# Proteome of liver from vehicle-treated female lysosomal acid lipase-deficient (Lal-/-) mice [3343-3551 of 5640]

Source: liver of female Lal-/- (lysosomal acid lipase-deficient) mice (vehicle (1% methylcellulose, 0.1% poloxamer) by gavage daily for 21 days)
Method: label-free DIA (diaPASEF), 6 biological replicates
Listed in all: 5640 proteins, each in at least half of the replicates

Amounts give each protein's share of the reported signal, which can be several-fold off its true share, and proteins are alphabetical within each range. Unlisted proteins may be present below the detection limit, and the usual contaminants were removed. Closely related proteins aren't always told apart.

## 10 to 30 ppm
symbol	name
Abca1	Phospholipid-transporting ATPase ABCA1
Abcc6	ATP-binding cassette sub-family C member 6
Abcd1	ATP-binding cassette sub-family D member 1
Abi3	ABI gene family member 3
Ablim1	Actin-binding LIM protein 1
Acot11	Acyl-coenzyme A thioesterase 11
Adam10	Disintegrin and metalloproteinase domain-containing protein 10
Aifm2	Ferroptosis suppressor protein 1
Ankrd17	Ankyrin repeat domain-containing protein 17
Apoc3	Apolipoprotein C-III
Appl2	DCC-interacting protein 13-beta
Arhgap35	Rho GTPase-activating protein 35
Arhgef12	Rho guanine nucleotide exchange factor 12
Arpin	Arpin
Art4	Ecto-ADP-ribosyltransferase 4
Atp4a	Potassium-transporting ATPase alpha chain 1
Atxn2	Ataxin-2
Aup1	Lipid droplet-regulating VLDL assembly factor AUP1
Azgp1	Zinc-alpha-2-glycoprotein
Bmp2k	BMP-2-inducible protein kinase
Bnip3l	BCL2/adenovirus E1B 19 kDa protein-interacting protein 3-like
Borcs5	BLOC-1-related complex subunit 5
Btd	Biotinidase
Bysl	Bystin
Cda	Cytidine deaminase
Cebpb	CCAAT/enhancer-binding protein beta
Cep350	Centrosome-associated protein 350
Cfdp1	Craniofacial development protein 1
Cfp	Properdin
Chkb	Choline/ethanolamine kinase
Clcc1	Chloride channel CLIC-like protein 1
Clcn7	H(+)/Cl(-) exchange transporter 7
Clec12a	C-type lectin domain family 12 member A
Cmtr1	Cap-specific mRNA (nucleoside-2'-O-)-methyltransferase 1
Cog5	Conserved oligomeric Golgi complex subunit 5
Cops7a	COP9 signalosome complex subunit 7a
Coq4	Ubiquinone biosynthesis protein COQ4 homolog, mitochondrial
Cox20	Cytochrome c oxidase assembly protein COX20, mitochondrial
Cpb2	Carboxypeptidase B2
Cpn2	Carboxypeptidase N subunit 2
Cpsf1	Cleavage and polyadenylation specificity factor subunit 1
Csnk1g1	Casein kinase I isoform gamma-1
Ctu2	Cytoplasmic tRNA 2-thiolation protein 2
Cwf19l1	CWF19-like protein 1
Cxadr	Coxsackievirus and adenovirus receptor homolog
Cyba	Cytochrome b-245 light chain
Cyria	CYFIP-related Rac1 interactor A
Dcun1d1	DCN1-like protein 1
Dhodh	Dihydroorotate dehydrogenase (quinone), mitochondrial
Dhrs3	Short-chain dehydrogenase/reductase 3
Dhx30	ATP-dependent RNA helicase DHX30
Dlgap4	Disks large-associated protein 4
Dpy19l1	Protein C-mannosyl-transferase DPY19L1
Dram2	DNA damage-regulated autophagy modulator protein 2
Dsg2	Desmoglein-2
Ece1	Endothelin-converting enzyme 1
Eef1a2	Elongation factor 1-alpha 2
Eepd1	Endonuclease/exonuclease/phosphatase family domain-containing protein 1
Eif2ak2	Interferon-induced, double-stranded RNA-activated protein kinase
Emd	Emerin
Emilin2	EMILIN-2
Eno3	Beta-enolase
Esrra	Steroid hormone receptor ERR1
Etnppl	Ethanolamine-phosphate phospho-lyase
Exosc9	Exosome complex component RRP45
F10	Coagulation factor X
F9	Coagulation factor IX
Fam114a1	Protein Noxp20
Fbxo22	F-box only protein 22
Gnl1	Guanine nucleotide-binding protein-like 1
Gnl3	Guanine nucleotide-binding protein-like 3
Golph3l	Golgi phosphoprotein 3-like
Gopc	Golgi-associated PDZ and coiled-coil motif-containing protein
Gpr137b	Integral membrane protein GPR137B
Gsk3b	Glycogen synthase kinase-3 beta
H2-Ab1	H-2 class II histocompatibility antigen, A beta chain
Hdac2	Histone deacetylase 2
Heatr3	HEAT repeat-containing protein 3
Hook3	Protein Hook homolog 3
Igf2bp2	Insulin-like growth factor 2 mRNA-binding protein 2
Igsf8	Immunoglobulin superfamily member 8
Inpp5f	Phosphatidylinositide phosphatase SAC2
Irak4	Interleukin-1 receptor-associated kinase 4
Klc1	Kinesin light chain 1
Lclat1	Lysocardiolipin acyltransferase 1
Lcp2	Lymphocyte cytosolic protein 2
Lig3	DNA ligase 3
Lmcd1	LIM and cysteine-rich domains protein 1
Lrch4	Leucine-rich repeat and calponin homology domain-containing protein 4
Map2k4	Dual specificity mitogen-activated protein kinase kinase 4
Mboat7	Membrane-bound acylglycerophosphatidylinositol O-acyltransferase MBOAT7
Mcee	Methylmalonyl-CoA epimerase, mitochondrial
Mertk	Tyrosine-protein kinase Mer
Mgat2	Alpha-1,6-mannosyl-glycoprotein 2-beta-N-acetylglucosaminyltransferase
Mios	GATOR2 complex protein MIOS
Mob4	MOB-like protein phocein
Morf4l1	Mortality factor 4-like protein 1
Mre11	Double-strand break repair protein MRE11
Mrpl10	Large ribosomal subunit protein uL10m
Mrpl33	Large ribosomal subunit protein bL33m
Mrpl37	Large ribosomal subunit protein mL37
Mrpl4	Large ribosomal subunit protein uL4m
Mrpl45	Large ribosomal subunit protein mL45
Mrpl58	Large ribosomal subunit protein mL62
Mrps16	Small ribosomal subunit protein bS16m
Mrps18a	Large ribosomal subunit protein mL66
Msi2	RNA-binding protein Musashi homolog 2
Mtm1	Myotubularin
Myef2	Myelin expression factor 2
Naa35	N-alpha-acetyltransferase 35, NatC auxiliary subunit
Ncbp1	Nuclear cap-binding protein subunit 1
Ndrg3	Protein NDRG3
Ndufa3	NADH dehydrogenase [ubiquinone] 1 alpha subcomplex subunit 3
Ndufb1	NADH dehydrogenase [ubiquinone] 1 beta subcomplex subunit 1
Nras	GTPase NRas
Nucks1	Nuclear ubiquitous casein and cyclin-dependent kinase substrate 1
Nup133	Nuclear pore complex protein Nup133
Nup214	Nuclear pore complex protein Nup214
Osbpl9	Oxysterol-binding protein-related protein 9
Otud6b	Deubiquitinase OTUD6B
P03987	Ig gamma-3 chain C region
Pacsin3	Protein kinase C and casein kinase II substrate protein 3
Pafah2	Platelet-activating factor acetylhydrolase 2, cytoplasmic
Paip1	Polyadenylate-binding protein-interacting protein 1
Palmd	Palmdelphin
Papss1	Bifunctional 3'-phosphoadenosine 5'-phosphosulfate synthase 1
Pdlim4	PDZ and LIM domain protein 4
Pex11a	Peroxisomal membrane protein 11A
Pex26	Peroxisome assembly protein 26
Pfdn5	Prefoldin subunit 5
Phf5a	PHD finger-like domain-containing protein 5A
Phykpl	5-phosphohydroxy-L-lysine phospho-lyase
Pigs	GPI-anchor transamidase component PIGS
Pik3cb	Phosphatidylinositol 4,5-bisphosphate 3-kinase catalytic subunit beta isoform
Pik3r1	Phosphatidylinositol 3-kinase regulatory subunit alpha
Pin1	Peptidyl-prolyl cis-trans isomerase NIMA-interacting 1
Pip4k2b	Phosphatidylinositol 5-phosphate 4-kinase type-2 beta
Plin2	Perilipin-2
Plrg1	Pleiotropic regulator 1
Poglut3	Protein O-glucosyltransferase 3
Ppp1r18	Phostensin
Ppp1r9b	Neurabin-2
Prkcb	Protein kinase C beta type
Psat1	Phosphoserine aminotransferase
Pspc1	Paraspeckle component 1
Ptk2	Focal adhesion kinase 1
Ptpra	Receptor-type tyrosine-protein phosphatase alpha
Pus7	Pseudouridylate synthase 7 homolog
Qpctl	Glutaminyl-peptide cyclotransferase-like protein
Rab3d	Ras-related protein Rab-3D
Rab3gap1	Rab3 GTPase-activating protein catalytic subunit
Ranbp10	Ran-binding protein 10
Rapgef4	Rap guanine nucleotide exchange factor 4
Rasa4	Ras GTPase-activating protein 4
Rbm15	RNA-binding protein 15
Rbm17	Splicing factor 45
Rwdd1	RWD domain-containing protein 1
S100a1	Protein S100-A1
Samd9l	Sterile alpha motif domain-containing protein 9-like
Sf3a2	Splicing factor 3A subunit 2
Sgcd	Delta-sarcoglycan
Slc10a1	Hepatic sodium/bile acid cotransporter
Slc12a7	Solute carrier family 12 member 7
Slc25a17	Peroxisomal membrane protein PMP34
Slc25a51	Mitochondrial nicotinamide adenine dinucleotide transporter SLC25A51
Slc66a3	Solute carrier family 66 member 3
Smap2	Stromal membrane-associated protein 2
Smchd1	Structural maintenance of chromosomes flexible hinge domain-containing protein 1
Snx4	Sorting nexin-4
Sort1	Sortilin
Spg11	Spatacsin
Spryd7	SPRY domain-containing protein 7
Sptlc2	Serine palmitoyltransferase 2
St6gal1	Beta-galactoside alpha-2,6-sialyltransferase 1
Stab1	Stabilin-1
Stab2	Stabilin-2
Stam	Signal transducing adapter molecule 1
Stard4	StAR-related lipid transfer protein 4
Stk3	Serine/threonine-protein kinase 3
Stub1	E3 ubiquitin-protein ligase CHIP
Syn1	Synapsin-1
Synj1	Synaptojanin-1
Tap2	Antigen peptide transporter 2
Tars3	Threonine--tRNA ligase 2, cytoplasmic
Tat	Tyrosine aminotransferase
Tatdn1	Deoxyribonuclease TATDN1
Tax1bp3	Tax1-binding protein 3
Tbcd	Tubulin-specific chaperone D
Tlcd4	TLC domain-containing protein 4
Tlr13	Toll-like receptor 13
Tnks1bp1	182 kDa tankyrase-1-binding protein
Tom1l2	TOM1-like protein 2
Trim14	Tripartite motif-containing protein 14
Trim47	E3 ubiquitin-protein ligase TRIM47
Tubg1/Tubg2	Tubulin gamma-1 chain
Tut7	Terminal uridylyltransferase 7
U2af1	Splicing factor U2AF 35 kDa subunit
Uap1	UDP-N-acetylhexosamine pyrophosphorylase
Ubtf	Nucleolar transcription factor 1
Uckl1	Uridine-cytidine kinase-like 1
Use1	Vesicle transport protein USE1
Usp24	Ubiquitin carboxyl-terminal hydrolase 24
Vps18	Vacuolar protein sorting-associated protein 18 homolog
Wdr11	WD repeat-containing protein 11
Wdr13	WD repeat-containing protein 13
Wdr18	WD repeat-containing protein 18
Wdr43	WD repeat-containing protein 43
Wrnip1	ATPase WRNIP1
Zcchc8	Zinc finger CCHC domain-containing protein 8